Soluble proteins of heated Caenorhabditis elegans whole-worm lysate (rows 1–498 of 3991)

Lysate was prepared from mixed-stage Caenorhabditis elegans lacking the small heat shock protein Hsp17, incubated at 37 °C for 90 minutes without any added chaperone, and centrifuged. This page describes the supernatant, the proteins that stayed soluble after heating. It serves as the reference for experiments in which recombinant small heat shock proteins were added to the same lysate.

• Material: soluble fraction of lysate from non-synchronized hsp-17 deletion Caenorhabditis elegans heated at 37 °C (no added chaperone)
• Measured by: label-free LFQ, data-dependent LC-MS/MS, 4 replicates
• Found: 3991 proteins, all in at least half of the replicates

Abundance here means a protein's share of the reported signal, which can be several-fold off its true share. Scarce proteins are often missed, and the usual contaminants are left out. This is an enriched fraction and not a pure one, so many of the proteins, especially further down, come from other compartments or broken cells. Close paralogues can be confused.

• vit-2, Vitellogenin-2  2.3%
• vit-6, Vitellogenin-6  1.9%
• gpd-2, Glyceraldehyde-3-phosphate dehydrogenase 2  1.8%
• eef-1A.1, Elongation factor 1-alpha  1.8%
• adh-1, Alcohol dehydrogenase 1  1.7%
• F46H5.3, Probable arginine kinase F46H5.3  1.4%
• enol-1, Enolase  1.3%
• aldo-2, Fructose-bisphosphate aldolase 2  1.3%
• act-4, Actin-4  1.2%
• eef-2, Elongation factor 2  1.1%
• ahcy-1, Adenosylhomocysteinase  1.1%
• atp-2, ATP synthase subunit beta, mitochondrial  1%
• ftt-2, 14-3-3-like protein 2  0.82%
• hsp-1, Heat shock protein hsp-1  0.81%
• pck-2, Phosphoenolpyruvate carboxykinase (GTP)  0.8%
• pck-1, Phosphoenolpyruvate carboxykinase (GTP)  0.72%
• tbb-2, Tubulin beta-2 chain  0.7%
• anc-1, Nuclear anchorage protein 1  0.67%
• vha-12, V-type proton ATPase subunit B 1  0.66%
• far-1, Fatty-acid and retinol-binding protein 1  0.65%
• gdh-1, Glutamate dehydrogenase  0.65%
• aco-2, Probable aconitate hydratase, mitochondrial  0.63%
• aldo-1, Fructose-bisphosphate aldolase 1  0.62%
• alh-1, Aldedh domain-containing protein  0.6%
• npa-1, Nematode Polyprotein Allergen related  0.59%
• atp-1, ATP synthase subunit alpha, mitochondrial  0.59%
• unc-54, Myosin-4  0.59%
• cyn-7, Peptidyl-prolyl cis-trans isomerase 7  0.58%
• prdx-2, Peroxiredoxin prdx-2  0.55%
• mdh-2, Malate dehydrogenase, mitochondrial  0.54%
• vha-13, V-type proton ATPase catalytic subunit A  0.53%
• cts-1, Probable citrate synthase, mitochondrial  0.53%
• pdi-2, Protein disulfide-isomerase 2  0.49%
• tkt-1, Transket_pyr domain-containing protein  0.49%
• mdh-1, Malate dehydrogenase, cytoplasmic  0.47%
• tpi-1, Triosephosphate isomerase  0.46%
• tba-2, Tubulin alpha-2 chain  0.45%
• cpn-3, Calponin-homology (CH) domain-containing protein  0.45%
• hsp-60, Chaperonin homolog Hsp-60, mitochondrial  0.43%
• idh-1, Isocitrate dehydrogenase  0.41%
• F37C4.5, Protein F37C4.5  0.41%
• crt-1, Calreticulin  0.4%
• pgk-1, Probable phosphoglycerate kinase  0.38%
• acer-1, Acetyl-CoA deacylase  0.37%
• vit-5, Vitellogenin-5  0.37%
• rpl-4, Large ribosomal subunit protein uL4  0.35%
• pygl-1, Alpha-1,4 glucan phosphorylase  0.35%
• far-2, Fatty-acid and retinol-binding protein 2  0.34%
• pcca-1, Propionyl-CoA carboxylase alpha chain, mitochondrial  0.33%
• nlp-77, DUF148 domain-containing protein  0.31%
• hsp-90, Heat shock protein 90  0.3%
• lea-1, Plant Late Embryo Abundant (LEA) related  0.3%
• icl-1, Bifunctional glyoxylate cycle protein  0.29%
• par-5, 14-3-3-like protein 1  0.29%
• ndk-1, Nucleoside diphosphate kinase  0.29%
• fln-1, FiLamiN (Actin binding protein) homolog  0.29%
• pmt-2, Phosphoethanolamine N-methyltransferase 2  0.29%
• rpl-3, Large ribosomal subunit protein uL3  0.28%
• tct-1, Translationally-controlled tumor protein homolog  0.28%
• mel-32, Serine hydroxymethyltransferase  0.27%
• pyp-1, Inorganic pyrophosphatase 1  0.27%
• rpl-5, Large ribosomal subunit protein uL18  0.27%
• pccb-1, Propionyl Coenzyme A Carboxylase Beta subunit  0.27%
• gln-3, Glutamine synthetase  0.26%
• rack-1, Small ribosomal subunit protein RACK1  0.26%
• unc-22, Twitchin  0.26%
• alh-8, Probable methylmalonate-semialdehyde/malonate-semialdehyde dehydrogenase [acylating], mitochondrial  0.26%
• rps-0, Small ribosomal subunit protein uS2  0.25%
• lbp-6, Fatty acid-binding protein homolog 6  0.25%
• rpl-7, Large ribosomal subunit protein uL30  0.25%
• rps-8, Small ribosomal subunit protein eS8  0.24%
• acaa-2, ACetyl-CoA Acyltransferase 2 homolog  0.24%
• sams-1, Probable S-adenosylmethionine synthase 1  0.24%
• ftn-2, Ferritin  0.23%
• rps-4, Small ribosomal subunit protein eS4  0.23%
• plin-1, Perilipin-1 homolog  0.23%
• pdi-3, Protein disulfide-isomerase  0.22%
• CELE_T19B10.2, DUF19 domain-containing protein  0.22%
• hsp-3, Heat shock 70 kDa protein C  0.22%
• ant-1.1, Adenine Nucleotide Translocator  0.22%
• fum-1, Probable fumarate hydratase, mitochondrial  0.22%
• CELE_F45D11.14, AAA domain-containing protein  0.22%
• msp-32, Major sperm protein 32  0.21%
• gta-1, Probable 4-aminobutyrate aminotransferase, mitochondrial  0.21%
• got-2.2, Aspartate aminotransferase  0.21%
• rpl-8, Large ribosomal subunit protein uL2  0.21%
• cyc-2.1, Cytochrome c 2.1  0.21%
• rpl-18, Large ribosomal subunit protein eL18  0.21%
• rps-3A, Small ribosomal subunit protein eS1  0.21%
• vha-8, V-type proton ATPase subunit E  0.2%
• cdc-48.1, Transitional endoplasmic reticulum ATPase homolog 1  0.2%
• sod-1, Superoxide dismutase [Cu-Zn]  0.2%
• iff-2, Eukaryotic translation initiation factor 5A-2  0.2%
• fkb-2, Peptidylprolyl isomerase  0.2%
• inf-1, Eukaryotic initiation factor 4A  0.2%
• rpl-7A, Large ribosomal subunit protein eL8  0.19%
• rplp-0, Large ribosomal subunit protein uL10  0.19%
• adk-1, Adenosine kinase  0.19%
• pyk-1, Pyruvate kinase  0.19%
• icd-2, Nascent polypeptide-associated complex subunit alpha  0.19%
• gdi-1, Rab GDP dissociation inhibitor  0.19%
• nap-1, Nucleosome Assembly Protein  0.19%
• lbp-2, Fatty acid-binding protein homolog 2  0.19%
• far-3, Fatty Acid/Retinol binding protein  0.19%
• myo-2, Myosin-2  0.19%
• CELE_K08E3.5, UTP--glucose-1-phosphate uridylyltransferase  0.18%
• myo-1, Myosin-1  0.18%
• hphd-1, Hydroxyacid-oxoacid transhydrogenase, mitochondrial  0.18%
• exc-15, Aldo_ket_red domain-containing protein  0.18%
• sip-1, Stress-induced protein 1  0.18%
• lec-2, Galectin  0.18%
• rps-2, Small ribosomal subunit protein uS5  0.17%
• rps-3, Small ribosomal subunit protein uS3  0.17%
• F08B12.4, Uncharacterized protein F08B12.4  0.17%
• CELE_W10C8.5, Arginine kinase  0.17%
• rpl-17, Large ribosomal subunit protein uL22  0.17%
• tsn-1, Staphylococcal nuclease domain-containing protein  0.17%
• CELE_T02G5.7, Acetyl-CoA C-acetyltransferase  0.17%
• rpl-6, Large ribosomal subunit protein eL6  0.17%
• C35B1.5, Thioredoxin domain-containing protein  0.17%
• F38B2.4, Adenylate kinase isoenzyme 1  0.17%
• kat-1, Acetyl-CoA acetyltransferase homolog, mitochondrial  0.16%
• rpl-13, Large ribosomal subunit protein eL13  0.16%
• ipgm-1, 2,3-bisphosphoglycerate-independent phosphoglycerate mutase  0.16%
• uba-1, UBA_e1_C domain-containing protein  0.16%
• rplp-2.1, Large ribosomal subunit protein P2  0.16%
• hel-1, Spliceosome RNA helicase DDX39B homolog  0.16%
• zig-12, Ig-like domain-containing protein  0.16%
• dhs-28, SCP2 domain-containing protein  0.16%
• dld-1, Dihydrolipoyl dehydrogenase, mitochondrial  0.16%
• ccg-1, Conserved Cysteine/Glycine domain protein  0.16%
• act-5, Actin  0.16%
• lbp-9, Fatty acid-binding protein homolog 9  0.16%
• gpi-1, Glucose-6-phosphate isomerase  0.16%
• eef-1B.2, Probable elongation factor 1-beta/1-delta 2  0.16%
• rps-12, Small ribosomal subunit protein eS12  0.16%
• ogdh-1, 2-oxoglutarate dehydrogenase, mitochondrial  0.16%
• C07D8.6, Aldo_ket_red domain-containing protein  0.16%
• hsp-6, Heat shock protein hsp-6  0.15%
• vgln-1, ViGiLN homolog  0.15%
• idha-1, Probable isocitrate dehydrogenase [NAD] subunit alpha, mitochondrial  0.15%
• ech-6, Probable enoyl-CoA hydratase, mitochondrial  0.15%
• pdi-1, Protein disulfide-isomerase 1  0.15%
• rps-6, Small ribosomal subunit protein eS6  0.15%
• rplp-1, Large ribosomal subunit protein P1  0.15%
• rps-9, Small ribosomal subunit protein uS4  0.14%
• aco-1, Cytoplasmic aconitate hydratase  0.14%
• asp-1, Aspartic protease 1  0.14%
• rpl-10L, Large ribosomal subunit protein uL16  0.14%
• ttr-51, TransThyretin-Related family domain  0.14%
• pyc-1, Pyruvate carboxylase 1  0.14%
• lap-2, Putative aminopeptidase W07G4.4  0.14%
• mthf-1, Probable methylenetetrahydrofolate reductase (NADPH)  0.14%
• C23G10.2, RutC family protein C23G10.2  0.14%
• prdx-3, Probable peroxiredoxin prdx-3  0.13%
• rps-11, 40S ribosomal protein S11  0.13%
• CELE_W08E12.7, Peptidase_M24 domain-containing protein  0.13%
• rps-7, Small ribosomal subunit protein eS7  0.13%
• mlc-3, Myosin, essential light chain  0.13%
• vha-11, V-type proton ATPase subunit C  0.13%
• rps-5, Small ribosomal subunit protein uS7  0.13%
• got-1.2, Aspartate aminotransferase, cytoplasmic  0.13%
• pab-1, Polyadenylate-binding protein  0.13%
• pfn-1, Profilin-1  0.13%
• C31C9.2, D-3-phosphoglycerate dehydrogenase  0.13%
• ctl-1, Catalase-2  0.13%
• rpl-35, Large ribosomal subunit protein uL29  0.13%
• lec-1, 32 kDa beta-galactoside-binding lectin  0.13%
• rps-19, Small ribosomal subunit protein eS19  0.12%
• lev-11, Tropomyosin isoforms a/b/d/f  0.12%
• rpl-12, Large ribosomal subunit protein uL11  0.12%
• asp-6, Aspartic protease 6  0.12%
• msra-1, Peptide-methionine (S)-S-oxide reductase  0.12%
• rps-20, 40S ribosomal protein S20  0.12%
• CELE_Y37E3.17, Dimethylglycine dehydrogenase, mitochondrial  0.12%
• hpd-1, 4-hydroxyphenylpyruvate dioxygenase  0.12%
• rpl-10a, Large ribosomal subunit protein uL1  0.12%
• ctsa-1.1, Serine carboxypeptidase ctsa-1.1  0.12%
• rps-18, 40S ribosomal protein S18  0.12%
• hsp-110, Heat shock protein 110  0.12%
• gsr-1, Glutathione reductase, mitochondrial  0.12%
• rps-15, Small ribosomal subunit protein uS19  0.12%
• rmd-2, TPR_REGION domain-containing protein  0.12%
• rpl-18A, Large ribosomal subunit protein eL20  0.12%
• fbp-1, Fructose-bisphosphatase  0.12%
• CELE_E04F6.9, Periplasmic protein  0.11%
• ule-4, UPF0375 protein ule-4  0.11%
• cpi-1, Cystatin cpi-1  0.11%
• rpl-26, Large ribosomal subunit protein uL24  0.11%
• mlc-2, Myosin regulatory light chain 2  0.11%
• F27D4.1, Probable electron transfer flavoprotein subunit alpha, mitochondrial  0.11%
• rps-16, Small ribosomal subunit protein uS9  0.11%
• cmd-1, Calmodulin  0.11%
• B0272.3, Probable 3-hydroxyacyl-CoA dehydrogenase B0272.3  0.11%
• spc-1, SPeCtrin  0.11%
• rps-14, Small ribosomal subunit protein uS11  0.11%
• cct-5, T-complex protein 1 subunit epsilon  0.11%
• ssb-1, Sjogren Syndrome antigen B homolog  0.11%
• rpl-23, Large ribosomal subunit protein uL14  0.11%
• T25B9.9, 6-phosphogluconate dehydrogenase, decarboxylating  0.1%
• vha-15, Probable V-type proton ATPase subunit H 2  0.1%
• rpl-9, Large ribosomal subunit protein uL6  0.1%
• dlat-1, Dihydrolipoyllysine-residue acetyltransferase component of pyruvate dehydrogenase complex, mitochondrial  0.1%
• enpl-1, Endoplasmin homolog  0.1%
• fasn-1, 3-oxoacyl-[acyl-carrier-protein] reductase  0.1%
• ran-1, GTP-binding nuclear protein ran-1  0.1%
• rps-10, S10_plectin domain-containing protein  0.1%
• rpl-22, Large ribosomal subunit protein eL22  0.1%
• rps-13, Small ribosomal subunit protein uS15  0.1%
• rps-17, Small ribosomal subunit protein eS17  0.099%
• dim-1, Disorganized muscle protein 1  0.099%
• CELE_W07E11.1, Glutamine amidotransferase type-2 domain-containing protein  0.099%
• gpdh-2, Probable glycerol-3-phosphate dehydrogenase 2  0.099%
• cyn-5, Peptidyl-prolyl cis-trans isomerase 5  0.099%
• tald-1, Transaldolase  0.099%
• icd-1, Transcription factor BTF3 homolog  0.099%
• acly-1, Probable ATP-citrate synthase  0.098%
• ftn-1, Ferritin  0.096%
• F53E2.2, Actin-depolymerizing factor 1, isoforms a/b  0.096%
• rpl-13A, Large ribosomal subunit protein uL13  0.096%
• eef-1G, Probable elongation factor 1-gamma  0.095%
• rpl-34, 60S ribosomal protein L34  0.095%
• dct-16, DAF-16/FOXO Controlled, germline Tumor affecting  0.095%
• pam-1, Puromycin-sensitive aminopeptidase  0.094%
• ldp-1, Lipid droplet localized protein  0.093%
• gyg-1, Glycogenin-1  0.093%
• CELE_K07E3.4, Formyltetrahydrofolate synthetase  0.092%
• dlst-1, Dihydrolipoyllysine-residue succinyltransferase component of 2-oxoglutarate dehydrogenase complex, mitochondrial  0.091%
• cpi-2, Cystatin cpi-2  0.091%
• CELE_Y39G8B.1, Aldo_ket_red domain-containing protein  0.089%
• CELE_R06C1.4, RRM domain-containing protein  0.088%
• C32F10.8, Aminotran_1_2 domain-containing protein  0.088%
• hmg-1.1, HMG box domain-containing protein  0.088%
• sgt-1, Small Glutamine-rich Tetratrico repeat protein  0.088%
• CELE_F23C8.5, Electron transfer flavoprotein subunit beta  0.087%
• CELE_ZC247.1, 63 kDa sperm flagellar membrane protein  0.087%
• kin-2, cAMP-dependent protein kinase regulatory subunit  0.086%
• pdha-1, Probable pyruvate dehydrogenase E1 component subunit alpha, mitochondrial  0.086%
• rpl-19, Large ribosomal subunit protein eL19  0.086%
• F40A3.3, Phosphatidylethanolamine-binding protein homolog F40A3.3  0.086%
• eat-6, Sodium/potassium-transporting ATPase subunit alpha  0.085%
• sdha-1, Succinate dehydrogenase [ubiquinone] flavoprotein subunit, mitochondrial  0.084%
• rla-2, 60S acidic ribosomal protein P2  0.084%
• ppm-1.A, Protein phosphatase ppm-1.A  0.083%
• rpl-36, Large ribosomal subunit protein eL36  0.083%
• CELE_Y37E3.8, 60S ribosomal protein L27a  0.083%
• rps-22, Ribosomal Protein, Small subunit  0.083%
• acdh-3, Acyl CoA DeHydrogenase  0.082%
• rpl-14, 60S ribosomal protein L14  0.082%
• rpl-35A, Large ribosomal subunit protein eL33  0.082%
• cyn-3, Peptidyl-prolyl cis-trans isomerase 3  0.082%
• pfn-2, Profilin-2  0.082%
• rpl-27, Large ribosomal subunit protein eL27  0.081%
• rpl-21, Large ribosomal subunit protein eL21  0.081%
• vha-9, Probable V-type proton ATPase subunit F  0.081%
• act-3/act-1, Actin-3  0.081%
• cpl-1, Cathepsin L-like  0.081%
• rps-24, 40S ribosomal protein S24  0.081%
• cct-2, T-complex protein 1 subunit beta  0.081%
• CELE_ZK1320.9, Acetyl-CoA deacylase  0.08%
• chc-1, Probable clathrin heavy chain 1  0.078%
• pas-5, Proteasome subunit alpha type-5  0.078%
• pdi-6, Protein disulfide-isomerase A6 homolog  0.077%
• CELE_Y22D7AL.10, 10 kDa heat shock protein, mitochondrial  0.077%
• mig-6, Papilin  0.076%
• rps-26, Small ribosomal subunit protein eS26  0.076%
• adss-1, Adenylosuccinate synthetase  0.075%
• hsp-12.2, Heat shock protein Hsp-12.2  0.075%
• dig-1, Mesocentin  0.075%
• pes-9, M20_dimer domain-containing protein  0.074%
• pdhb-1, Pyruvate dehydrogenase E1 component subunit beta, mitochondrial  0.074%
• cct-4, T-complex protein 1 subunit delta  0.073%
• oatr-1, Probable ornithine aminotransferase, mitochondrial  0.073%
• ola-1, Obg-like ATPase 1  0.073%
• acbp-1, Acyl-CoA-binding protein homolog 1  0.073%
• hip-1, TPR_REGION domain-containing protein  0.072%
• sams-3, Probable S-adenosylmethionine synthase 3  0.072%
• ZK1073.1, Uncharacterized protein ZK1073.1  0.072%
• fah-1, Fumarylacetoacetase  0.072%
• asp-4, Aspartic protease 4  0.072%
• alh-12, Aldedh domain-containing protein  0.072%
• tba-7, Tubulin alpha chain  0.072%
• dnpp-1, Aspartyl aminopeptidase  0.071%
• CELE_Y69A2AR.18, F-ATPase gamma subunit  0.071%
• cct-8, T-complex protein 1 subunit theta  0.07%
• ldh-1, L-lactate dehydrogenase  0.07%
• cct-7, T-complex protein 1 subunit eta  0.07%
• rpl-24, Large ribosomal subunit protein eL24  0.07%
• argk-1, Arginine kinase  0.07%
• rbm-3.2, RRM domain-containing protein  0.07%
• let-754, Adenylate kinase  0.07%
• CELE_E04F6.8, Cuticle protein  0.07%
• CELE_K06G5.1, VWFA domain-containing protein  0.07%
• rpl-23A.2, Large ribosomal subunit protein uL23B  0.069%
• upb-1, CN hydrolase domain-containing protein  0.069%
• tnc-2, Troponin C, isoform 2  0.069%
• far-7, Fatty Acid/Retinol binding protein  0.068%
• CELE_R05F9.6, phosphoglucomutase (alpha-D-glucose-1,6-bisphosphate-dependent)  0.068%
• clec-63, C-type LECtin  0.067%
• vha-10, Probable V-type proton ATPase subunit G  0.067%
• CELE_F59B1.2, Secreted protein  0.067%
• rpl-15, Large ribosomal subunit protein eL15  0.067%
• rps-23, Small ribosomal subunit protein uS12  0.066%
• ech-1.2, Enoyl-CoA Hydratase  0.066%
• rpl-30, 60S ribosomal protein L30  0.066%
• cdc-48.2, Transitional endoplasmic reticulum ATPase homolog 2  0.065%
• lec-9, Galectin  0.065%
• vig-1, HABP4_PAI-RBP1 domain-containing protein  0.065%
• him-4, EGF-like domain-containing protein  0.064%
• mce-1, Mitochondrial methylmalonyl-CoA epimerase  0.064%
• smo-1, Small ubiquitin-related modifier  0.064%
• F01G4.6, Phosphate carrier protein, mitochondrial  0.064%
• rpl-32, 60S ribosomal protein L32  0.063%
• pars-1, Prolyl-tRNA synthetase  0.063%
• ttr-16, Transthyretin-like protein 16  0.063%
• rps-27, Small ribosomal subunit protein eS27  0.062%
• ttx-7, Inositol monophosphatase ttx-7  0.062%
• vdac-1, Probable voltage-dependent anion-selective channel  0.062%
• CELE_Y43F4B.5, Phosphoglucomutase-2  0.062%
• ucr-1, Cytochrome b-c1 complex subunit 1, mitochondrial  0.062%
• sod-2, Superoxide dismutase [Mn] 1, mitochondrial  0.062%
• paa-1, Probable serine/threonine-protein phosphatase PP2A regulatory subunit  0.061%
• gpd-1, Glyceraldehyde-3-phosphate dehydrogenase 1  0.061%
• rps-28, Small ribosomal subunit protein eS28  0.06%
• acs-19, Acetyl-coenzyme A synthetase  0.06%
• rps-25, Small ribosomal subunit protein eS25  0.06%
• clp-1, Calpain clp-1  0.06%
• adh-5, Alcohol dehydrogenase class-3  0.059%
• gars-1, Glycine--tRNA ligase  0.059%
• alh-3, 10-formyltetrahydrofolate dehydrogenase  0.059%
• CELE_T08G11.1, Vacuolar protein sorting-associated protein 13  0.058%
• CELE_F49E2.5, Nucleolar protein 16  0.058%
• mmcm-1, Probable methylmalonyl-CoA mutase, mitochondrial  0.058%
• ampd-1, AMP deaminase  0.058%
• rpl-11.2, Large ribosomal subunit protein uL5B  0.057%
• C02D5.4, Glutathione S-transferase omega  0.057%
• acdh-12, Acyl CoA DeHydrogenase  0.057%
• pas-4, Proteasome subunit alpha type-7  0.057%
• Y37D8A.2, Putative phospholipase B-like 1  0.056%
• pas-1, Proteasome subunit alpha type-6  0.056%
• eef-1B.1, Probable elongation factor 1-beta/1-delta 1  0.056%
• atp-5, ATP synthase subunit d, mitochondrial  0.055%
• erm-1, Moesin/ezrin/radixin homolog 1  0.055%
• CELE_Y47G6A.22, DeHydrogenases, Short chain  0.055%
• vha-14, V-type proton ATPase subunit D  0.055%
• gpx-2, Glutathione peroxidase 2  0.055%
• pod-2, Acetyl-CoA carboxylase  0.054%
• aars-2, Alanine--tRNA ligase, cytoplasmic  0.054%
• suca-1, Succinate--CoA ligase [ADP-forming] subunit beta, mitochondrial  0.054%
• cct-1, T-complex protein 1 subunit alpha  0.054%
• CELE_F48E8.3, FAD_binding_2 domain-containing protein  0.054%
• gsy-1, Glycogen [starch] synthase  0.054%
• hrpa-1, Heterogeneous nuclear ribonucleoprotein A1  0.054%
• sti-1, Stress-induced-phosphoprotein 1  0.054%
• ttr-45, TransThyretin-Related family domain  0.054%
• ifb-1, Intermediate filament protein ifb-1  0.054%
• ZK632.4, Probable mannose-6-phosphate isomerase  0.053%
• rpl-28, Large ribosomal subunit protein eL28  0.053%
• pas-2, Proteasome subunit alpha type-2  0.053%
• iff-1, Eukaryotic translation initiation factor 5A-1  0.053%
• gst-1, Glutathione S-transferase P  0.053%
• fkb-1, Peptidylprolyl isomerase  0.052%
• CELE_Y105C5B.5, DUF4440 domain-containing protein  0.052%
• ctl-2, Peroxisomal catalase 1  0.052%
• pbs-6, Proteasome subunit beta type-1  0.052%
• sup-46, SUPpressor  0.052%
• F33H2.3, Acidic leucine-rich nuclear phosphoprotein 32-related protein 1  0.052%
• nova-1, KH domain-containing protein  0.052%
• sca-1, Calcium-transporting ATPase  0.051%
• rpn-1, 26S proteasome non-ATPase regulatory subunit 2  0.051%
• pud-2.1, Protein Up-regulated in Daf-2(Gf)  0.051%
• pfk-1.1, ATP-dependent 6-phosphofructokinase 1  0.051%
• CELE_K09E2.3, DUF1513 domain-containing protein  0.051%
• gst-7, Probable glutathione S-transferase 7  0.051%
• cey-4, CSP domain-containing protein  0.051%
• gpb-1, Guanine nucleotide-binding protein subunit beta-1  0.051%
• alh-9, Putative aldehyde dehydrogenase family 7 member A1 homolog  0.051%
• CELE_F55B11.2, DUF19 domain-containing protein  0.051%
• rad-23, UV excision repair protein RAD23  0.051%
• CELE_R05H5.3, Thioredoxin domain-containing protein  0.051%
• fkb-6, Peptidylprolyl isomerase  0.05%
• perm-4, PERMeable eggshell  0.05%
• mccc-2, Probable methylcrotonoyl-CoA carboxylase beta chain, mitochondrial  0.05%
• rps-21, Small ribosomal subunit protein eS21  0.049%
• alx-1, Apoptosis-linked gene 2-interacting protein X 1  0.049%
• CELE_F44E7.4, Insulin-degrading enzyme  0.049%
• cgh-1, ATP-dependent RNA helicase cgh-1  0.049%
• srap-1, Serine Rich Adhesion Protein-like  0.049%
• lap-1, Leucine aminopeptidase 1  0.049%
• arf-3, ADP-Ribosylation Factor related  0.049%
• cysl-1, Cysteine synthase 1  0.049%
• unc-78, Actin-interacting protein 1  0.049%
• tfg-1, Protein tfg-1  0.049%
• chdp-1, Calponin homology domain-containing protein  0.049%
• mup-2, Troponin T  0.048%
• imb-3, Importin N-terminal domain-containing protein  0.048%
• ttr-48, TransThyretin-Related family domain  0.048%
• rpl-37A, Large ribosomal subunit protein eL43  0.048%
• rps-27A, Ubiquitin-like protein 1-ribosomal protein eS31 fusion protein  0.048%
• rme-1, Receptor Mediated Endocytosis  0.048%
• K02D10.1, Putative NipSnap protein K02D10.1  0.048%
• pbs-3, Proteasome subunit beta type-3  0.047%
• CELE_F12F6.1, BEN domain-containing protein  0.047%
• men-1, Malic enzyme  0.047%
• dhs-12, DeHydrogenases, Short chain  0.047%
• hrpr-1, Heterogeneous nuclear RibonucleoProtein (HnRNP) R homolog  0.047%
• cct-3, T-complex protein 1 subunit gamma  0.047%
• pbs-7, Proteasome subunit beta  0.047%
• F09E5.3, Putative deoxyribose-phosphate aldolase  0.047%
• dpf-5, Peptidase_S9 domain-containing protein  0.047%
• ard-1, Alcohol/Ribitol Dehydrogenase family  0.047%
• T28D9.1, Uncharacterized protein T28D9.1  0.046%
• rpl-23A.1, Large ribosomal subunit protein uL23A  0.046%
• pas-6, Proteasome subunit alpha type-1  0.046%
• nex-1, Annexin  0.045%
• srp-7, SERPIN domain-containing protein  0.045%
• T22D1.3, Inosine-5'-monophosphate dehydrogenase  0.045%
• cri-3, Conserved regulator of innate immunity protein 3  0.045%
• cct-6, T-complex protein 1 subunit zeta  0.045%
• lec-5, Galectin  0.044%
• idhb-1, Probable isocitrate dehydrogenase [NAD] subunit beta, mitochondrial  0.044%
• let-92, Serine/threonine-protein phosphatase 2A catalytic subunit  0.044%
• maph-1.1, Microtubule-associated protein homolog maph-1.1  0.044%
• asb-2, ATP synthase F(0) complex subunit B2, mitochondrial  0.044%
• sars-1, Probable serine--tRNA ligase, cytoplasmic  0.044%
• acp-6, ACid Phosphatase family  0.043%
• sucl-1, Succinate--CoA ligase [ADP/GDP-forming] subunit alpha, mitochondrial  0.043%
• usp-14, Ubiquitin carboxyl-terminal hydrolase 14  0.043%
• CELE_T24B8.3, Prothymosin alpha  0.043%
• C39D10.7, Chitin-binding type-2 domain-containing protein  0.043%
• glp-4, Valine--tRNA ligase  0.043%
• ttr-2, Transthyretin-like protein 2  0.043%
• mai-2, ATPase inhibitor mai-2, mitochondrial  0.043%
• ads-1, Alkyldihydroxyacetonephosphate synthase  0.042%
• ech-7, Enoyl-CoA Hydratase  0.042%
• gldc-1, Glycine cleavage system P protein  0.042%
• CELE_ZK829.7, PKS_ER domain-containing protein  0.042%
• pas-7, Proteasome subunit alpha type-3  0.042%
• cas-1, Adenylyl cyclase-associated protein  0.042%
• tars-1, Threonine--tRNA ligase, cytoplasmic  0.042%
• unc-60, Actin-depolymerizing factor 2, isoform c  0.042%
• tpp-2, Tripeptidyl-peptidase 2  0.042%
• rpl-31, Large ribosomal subunit protein eL31  0.042%
• cey-1, CSD_1 domain-containing protein  0.042%
• gmpr-1, GMP reductase  0.042%
• daf-22, Non-specific lipid-transfer protein-like 2  0.042%
• ppm-2, Probable protein phosphatase 2C T23F11.1  0.041%
• aagr-3, DUF5110 domain-containing protein  0.041%
• qdpr-1, Quinoid DihydroPteridine Reductase  0.041%
• npp-21, Nuclear Pore complex Protein  0.041%
• unc-44, AO66 ankyrin  0.041%
• hacd-1, Hydroxy-Acyl-CoA Dehydrogenase  0.041%
• prmt-1, Protein arginine N-methyltransferase 1  0.041%
• C06A6.4, N-acyl-L-amino-acid amidohydrolase  0.04%
• maoc-1, MAO-C-like dehydratase domain  0.04%
• dars-1, Aspartate--tRNA ligase, cytoplasmic  0.04%
• pat-10, Paralysed Arrest at Two-fold  0.04%
• dur-1, Dauer Up-Regulated  0.04%
• C07A12.7, GAT domain-containing protein  0.04%
• app-1, Xaa-Pro aminopeptidase app-1  0.04%
• alh-5, Aldehyde dehydrogenase  0.039%
• hint-1, Histidine triad nucleotide-binding protein 1  0.039%
• pas-3, Proteasome subunit alpha type-4  0.039%
• aass-1, Lysine ketoglutarate reductase  0.039%
• CELE_F46H5.7, AMPK1_CBM domain-containing protein  0.039%
• dhs-21, L-xylulose reductase  0.039%
• ttr-15, Transthyretin-like protein 15  0.039%
• erfa-3, Tr-type G domain-containing protein  0.038%
• atp-3, ATP synthase subunit O, mitochondrial  0.038%
• copb-2, Probable coatomer subunit beta'  0.038%
• nlt-1, Non-specific lipid-transfer protein-like 1  0.038%
• unc-116, Kinesin heavy chain  0.038%
• kars-1, Lysine--tRNA ligase  0.038%
• mec-12, Tubulin alpha-3 chain  0.038%
• CELE_Y71F9AL.9, CUE domain-containing protein  0.038%
• acdh-7, Acyl CoA DeHydrogenase  0.038%
• hadb-1, Probable 3-ketoacyl-CoA thiolase  0.038%
• hprt-1, Hypoxanthine phosphoribosyltransferase  0.038%
• ret-1, Reticulon-like protein  0.038%
• rpn-2, 26S proteasome non-ATPase regulatory subunit 1  0.037%
• hach-1, 3-hydroxyisobutyryl-CoA hydrolase, mitochondrial  0.037%
• skr-1, Skp1-related protein  0.037%
• txl-1, ThioredoXin-Like  0.037%
• egl-4, cGMP-dependent protein kinase egl-4  0.036%
• rpl-36A, Large ribosomal subunit protein eL42  0.036%
• hsp-25, SHSP domain-containing protein  0.036%
• uggt-1, UDP-Glucose Glycoprotein glucosylTransferase  0.036%
• acs-11, Fatty Acid CoA Synthetase family  0.036%
• ran-4, Probable nuclear transport factor 2  0.036%
• CELE_K12C11.1, AMP_N domain-containing protein  0.036%
• CELE_Y57A10A.26, GST N-terminal domain-containing protein  0.036%
• CELE_F53F1.2, Aldo_ket_red domain-containing protein  0.035%
• mlp-1, LIM zinc-binding domain-containing protein  0.035%
• CELE_F54D5.12, FAD-binding PCMH-type domain-containing protein  0.035%
• bckd-1A, 2-oxoisovalerate dehydrogenase subunit alpha, mitochondrial  0.035%
• nuo-5, NADH-ubiquinone oxidoreductase 75 kDa subunit, mitochondrial  0.035%
• aagr-2, P-type domain-containing protein  0.035%
• dpt-1, Dipeptidyl peptidase 3  0.035%

Yolk proteins (vitellogenins) rank at the top alongside glycolytic enzymes such as GAPDH, enolase and aldolase, translation elongation factors and the invertebrate phosphagen enzyme arginine kinase. Because the worms were not synchronized, the lysate mixes all life stages, including yolk-laden adult hermaphrodites.